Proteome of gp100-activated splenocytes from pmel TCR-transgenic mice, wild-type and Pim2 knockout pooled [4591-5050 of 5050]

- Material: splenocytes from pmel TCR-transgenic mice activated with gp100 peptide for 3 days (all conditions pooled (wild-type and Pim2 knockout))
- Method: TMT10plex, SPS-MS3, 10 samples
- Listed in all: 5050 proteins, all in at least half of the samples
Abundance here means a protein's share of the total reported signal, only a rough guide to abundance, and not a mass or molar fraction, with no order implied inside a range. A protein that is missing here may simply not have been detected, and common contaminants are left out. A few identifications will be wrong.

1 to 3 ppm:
gene	accession
Acadsb	Q9DBL1
Acox1	Q9R0H0
Actr6	Q9D864
Adat1	Q9JHI2
Adprm	Q99KS6
Adss1	P28650
Afg1l	Q3V384
Agap3	Q8VHH5
Akap10	O88845
Akap12	Q9WTQ5
Alas1	Q8VC19
Aldh1l1/Aldh1l2	Q8R0Y6
Alkbh3	Q8K1E6
Alkbh8	Q80Y20
Ankrd10	Q99LW0
Ap5b1	Q3TAP4
Arap2	Q8BZ05
Arl14ep	Q8BIX3
Ascc1	Q9D8Z1
Atp2c1	Q80XR2
Atp8b2	P98199
Atxn3	Q9CVD2
Bag5	Q8CI32
Bahd1	Q497V6
Bckdha	P50136
Bcl2l14	Q9CPT0
Bcor	Q8CGN4
Bend3	Q6PAL0
Calhm6	Q8C9E8
Ccdc18	Q640L5
Ccdc61	Q3UJV1
Ccdc77	Q9CZH8
Ccne1	Q61457
Cd40	P27512
Cdan1	Q8CC12
Cdca7	Q9D0M2
Cdca7l	Q922M5
Cemip2	Q5FWI3
Cep20	Q9CZS3
Cep63	Q3UPP8
Cep85	Q8BMK0
Cfap97	Q6ZPR1
Chmp6	P0C0A3
Ckap2	Q3V1H1
Clcc1	Q99LI2
Clk2	O35491
Clspn	Q80YR7
Cmc1	Q9CPZ8
Cnot4	Q8BT14
Cntrob	Q8CB62
Coil	Q5SU73
Coq6	Q8R1S0
Crtc2	Q3U182
Cryl1	Q99KP3
Csad	Q9DBE0
Csrp2	P97314
Cuta	Q9CQ89
Cwf19l2	Q8BG79
Cyfip1	Q7TMB8
Dapk3	O54784
Dapp1	Q9QXT1
Dctd	Q8K2D6
Ddx11	Q6AXC6
Ddx28	Q9CWT6
Ddx31	Q6NZQ2
Dennd1b	Q3U1T9
Derpc	P0CG14
Dhcr7	O88455
Dnajc15	Q78YY6
Dnmbp	Q6TXD4
Dnttip1	Q99LB0
Dok1	P97465
Dok2	O70469
Dop1b	Q3UHQ6
Dsn1	Q9CYC5
Eaf1	Q9D4C5
Ears2	Q9CXJ1
Eif4e3	Q9DBB5
Eif4ebp1	Q60876
Eif4ebp2	P70445
Ell	O08856
Emc4	Q9CZX9
Erc1	Q99MI1
Ergic3	Q9CQE7
Erlin1	Q91X78
Espl1	P60330
F5	O88783
Faim	Q9WUD8
Fam117b	Q3U3E2
Fam133b	Q9CVI2
Fbxo28	Q8BIG4
Fbxo7	Q3U7U3
Fyco1	Q8VDC1
Galc	P54818
Gatb	Q99JT1
Gcdh	Q60759
Gfi1	P70338
Gla	P51569
Gmnn	O88513
Golga7	Q91W53
Golim4	Q8BXA1
Gpn3	Q9D3W4
Gpsm3	Q3U1Z5
Gse1	Q3U3C9
Gstcd	Q5RL51
Gstz1	Q9WVL0
Gxylt1	Q3UHH8
Hacd2	Q9D3B1
Hdac4	Q6NZM9
Hira	Q61666
Hivep3	A2A884
Hjurp	Q6PG16
Hlcs	Q920N2
Hltf	Q6PCN7
Hps3	Q91VB4
Hs2st1	Q8R3H7
Ifit1	Q64282
Inf2	Q0GNC1
Inpp4a	Q9EPW0
Irak2	Q8CFA1
Isg20	Q9JL16
Itm2b	O89051
Itpr1	P11881
Jmjd6	Q9ERI5
Kansl1	Q80TG1
Kat6a/Kat6b	Q8BZ21
Kat8	Q9D1P2
Kdm5b	Q80Y84
Kif7	B7ZNG0
Klrk1	O54709
Kmt2a	P55200
Large1	Q9Z1M7
Ldlr	P35951
Lemd2	Q6DVA0
Leng8	Q8CBY3
Lhx4	P53776
LRWD1	Q8BUI3
Lsm11	Q8BUV6
Ly6d	P35459
Lyn	P25911
Lyrm2	Q8R033
Lyrm4	Q8K215
Map3k7	Q62073
Mastl	Q8C0P0
Maz	P56671
Mbd1	Q9Z2E2
Mcm3ap	Q9WUU9
Mcm8	Q9CWV1
Mcrs1	Q99L90
Mdm4	O35618
Med13	Q5SWW4
Med20	Q9R0X0
Melk	Q61846
Mettl15	Q9DCL4
Micu2	Q8CD10
Mink1	Q9JM52
Minpp1	Q9Z2L6
Mlycd	Q99J39
Mocs1	Q5RKZ7
Mospd2	Q9CWP6
Mpg	Q04841
Mpp7	Q8BVD5
Mprip	P97434
Mrpl49	Q9CQ40
Mrps24	Q9CQV5
Msh3	P13705
Mt2	P02798
Mtfr1l	Q9CWE0
Mtr	A6H5Y3
Mtrf1	Q8K126
Naa38	Q9D2U5
Nadsyn1	Q711T7
Nagk	Q9QZ08
Nagpa	Q8BJ48
Nck2	O55033
Nckap1	P28660
Nckipsd	Q9ESJ4
Ncor2	Q9WU42
Ndc1	Q8VCB1
Nedd4l	Q8CFI0
Neil1	Q8K4Q6
Nek3	Q9R0A5
Neu1	O35657
Nmes1	Q810Q5
Noc3l	Q8VI84
Nol7	Q9D7Z3
Nol9	Q3TZX8
Nom1	Q3UFM5
Nr4a1	P12813
Nsd1	O88491
Ntpcr	Q9CQA9
Oas1a	P11928
Ovca2	Q9D7E3
Oxr1	Q4KMM3
P3h1	Q3V1T4
Parp12	Q8BZ20
Parp4	E9PYK3
Pbxip1	Q3TVI8
Pdp1	Q3UV70
Pfkm	P47857
Pfn2	Q9JJV2
Pgm2l1	Q8CAA7
Pgs1	Q8BHF7
Phf2	Q9WTU0
Phf23	Q8BSN5
Pinx1	Q9CZX5
Pitpnm1	O35954
Plcb2	A3KGF7
Plod2	Q9R0B9
Pmf1	Q9CPV5
Pmm1	O35621
Poll	Q9QXE2
Polr1g	Q76KJ5
Polr3k	Q9CQZ7
Pomp	Q9CQT5
Ppan	Q91YU8
Ppp1r11	Q8K1L5
Ppp1r13b	Q62415
Prorp	Q8JZY4
Psen1	P49769
Q8BGC1	Q8BGC1
Q9CQ90	Q9CQ90
Q9D2X8	Q9D2X8
R3hcc1l	Q8BJM3
R3hdm2/Arpp21	Q80TM6
Rab24	P35290
Rad51c	Q924H5
Ranbp10	Q6VN19
Rbm15b	Q6PHZ5
Rbm34	Q8C5L7
Recql4	Q75NR7
Rest	Q8VIG1
Rimoc1	Q8BR90
Ripk2	P58801
Rlim	Q9WTV7
Rnf115	Q9D0C1
Rnf169	E9Q7F2
Rnf4	Q9QZS2
Rpf1	Q7TND5
Rpgrip1l	Q8CG73
Rps19bp1	Q8C6B9
Rps6ka5	Q8C050
Scai	Q8C8N2
Sclt1	G5E861
Sec14l1	A8Y5H7
Selenok	Q9JLJ1
Senp6	Q6P7W0
Sepsecs	Q6P6M7
Setd1b	Q8CFT2
Sgo2a	Q7TSY8
Sgpl1	Q8R0X7
Sgpp1	Q9JI99
Shc1	P98083
Shq1	Q7TMX5
Sidt2	Q8CIF6
Sipa1l1	Q8C0T5
Ska1	Q9CPV1
Ska2	Q9CR46
Slc12a7	Q9WVL3
Slc29a1	Q9JIM1
Slc38a10	Q5I012
Slc39a10	Q6P5F6
Slc6a6	O35316
Smad1/Smad5/Smad9	P70340
Smarca2	Q6DIC0
Snapin	Q9Z266
Spast	Q9QYY8
Spc24	Q9D083
Spg11	Q3UHA3
Srbd1	Q497V5
Strn3	Q9ERG2
Stx16	Q8BVI5
Taf11	Q99JX1
Taf1c	Q6PDZ2
Tbc1d8b	A3KGB4
Tcf3	P15806
Tcp11l2	Q8K1H7
Tdrd3	Q91W18
Terf1	P70371
Tex2	Q6ZPJ0
Tfe3	Q64092
Thumpd2	Q9CZB3
Tmco4	Q91WU4
Tmem131	O70472
Tnfaip3	Q60769
Tom1	O88746
Tor3a	Q9ER38
Trabd	Q99JY4
Traf1	P39428
Traf2	P39429
Traf3ip2	Q8N7N6
Trim35	Q8C006
Trim56	Q80VI1
Triobp	Q99KW3
Tsen34	Q8BMZ5
Tti2	Q8BGV4
Tubb4a	Q9D6F9
Tubgcp6	G5E8P0
Ube2f	Q9CY34
Ube3d	Q8BX13
Ubn2	Q80WC1
Ubr3	Q5U430
Uevld	Q3U1V6
Uqcc2	Q9CQY6
Urgcp	Q5NCI0
Usp36	B1AQJ2
Uvrag	Q8K245
Vamp2	P63044
Vps13c	Q8BX70
Vps50	Q8CI71
Vps51	Q3UVL4
Wdfy4	E9Q2M9
Wdr7	Q920I9
Wdtc1	Q80ZK9
Wipi2	Q80W47
Zbtb11	G5E8B9
Zcchc17	Q9ESX4
Zcchc4	Q8BKW4
Zcchc7	B1AX39
Zftraf1	P0DW87
Zgrf1	Q0VGT4
Znf131	Q8K3J5
Znf148	Q61624
Znf318	Q99PP2
Znf414	Q9DCK4
Znf451	Q8C0P7
Znf609	Q8BZ47
Zscan26	Q5RJ54

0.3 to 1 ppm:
symbol	accession
Abcb6	Q9DC29
Abcg1	Q64343
Actr5	Q80US4
Adck5	Q80V03
Ado	Q6PDY2
Akap1	O08715
Ankib1	Q6ZPS6
Appl2	Q8K3G9
Arhgap10	Q6Y5D8
Arid5b	Q8BM75
Arnt	P53762
Atxn7l3	A2AWT3
Bfar	Q8R079
Bicdl1	A0JNT9
Cbll1	Q9JIY2
Cbx2	P30658
Ccdc15	Q8C9M2
Cd200	O54901
Cdca2	Q14B71
Cenpc	P49452
Cenpv	Q9CXS4
Cep162	Q6ZQ06
Cep57	Q8CEE0
Chmp2b	Q8BJF9
Chst12	Q99LL3
Cpped1	Q8BFS6
Cracr2a	Q3UP38
Creld1	Q91XD7
Dapk2	Q8VDF3
Dcp1b	Q3U564
Deaf1	Q9Z1T5
Donson	Q9QXP4
Eme1	Q8BJW7
Fam20b	Q8VCS3
Fbxo11	Q7TPD1
Fchsd2	Q3USJ8
Gpat4	Q8K2C8
Gtf2a1	Q99PM3
Hif1an	Q8BLR9
Hs1bp3	Q3TC93
Ipo13	Q8K0C1
Isca1	Q9D924
Kif16b	B1AVY7
Klhl25	Q8R2P1
Kmt5c	Q6Q783
L2hgdh	Q91YP0
Lage3	Q9CR70
Lemd3	Q9WU40
Llgl1	Q80Y17
Lmtk2	Q3TYD6
Lpcat1	Q3TFD2
Lpcat3	Q91V01
Lrsam1	Q80ZI6
Lsm14b	Q8CGC4
Med16	Q6PGF3
Miga1	Q4QQM5
Mlkl	Q9D2Y4
Mocs2	Q9Z224
Mtm1	Q9Z2C5
Naf1	Q3UMQ8
Neto1	Q8R4I7
Noa1	Q9JJG9
Nrgn	P60761
Nrip1	Q8CBD1
Ogfod3	Q9D136
Pafah2	Q8VDG7
Patj	Q63ZW7
Peli1	Q8C669
Pip5k1a	P70182
Pkig	O70139
Pkn2	Q8BWW9
Ptprs	B0V2N1
Q8VE95	Q8VE95
Rad54b	Q6PFE3
Ralgapa1	Q6GYP7
Rbbp8	Q80YR6
Rbl2	Q64700
Resf1	Q5DTW7
Rhbdf2	Q80WQ6
Rmi1	Q9D4G9
Rnf170	Q8CBG9
Rusc1	Q8BG26
Saraf	Q8R3Q0
Scrn3	Q3TMH2
Sdhaf1	Q3U276
Sema4c	Q64151
Sit1	Q8C503
Sla2	Q8R4L0
Sorbs1	Q62417
Stxbp1	O08599
Sun1	Q9D666
Tab2	Q99K90
Tmem192	Q9CXT7
Tmem245	B1AZA5
Tnfrsf1b	P25119
Tnrc6c	Q3UHC0
Tysnd1	Q9DBA6
Ubap1	Q8BH48
Ubqln2	Q9QZM0
Ufsp2	Q99K23
Unkl	Q5FWH2
Vcpkmt	Q8C436
Wars2	Q9CYK1
Xpnpep3	B7ZMP1
Zc3h12a	Q5D1E7
Zc3h6	Q8BYK8
Zfp646	Q6NV66
Znf574	Q8BY46
Znf687	Q9D2D7
Znf771	Q8BJ90

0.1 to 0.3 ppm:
symbol	accession
Afdn	Q9QZQ1
Bad	Q61337
Bap1	Q99PU7
Ctnna1	P26231
Dpp8	Q80YA7
Flvcr1	B2RXV4
Il6st	Q00560
Pex6	Q99LC9
Rfwd3	Q8CIK8
Slc33a1	Q99J27
Slx4ip	Q9D7Y9
Stk11	Q9WTK7
Tmem120a	Q8C1E7
Trps1	Q925H1
Vgll4	Q80V24
Yif1a	Q91XB7
Zc3h8	Q9JJ48

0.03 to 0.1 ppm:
symbol	accession
B3galt6	Q91Z92
Cep170b	Q80U49
Epc1/Epc2	Q8C9X6
Ercc8	Q8CFD5
Rpain	Q9CWY9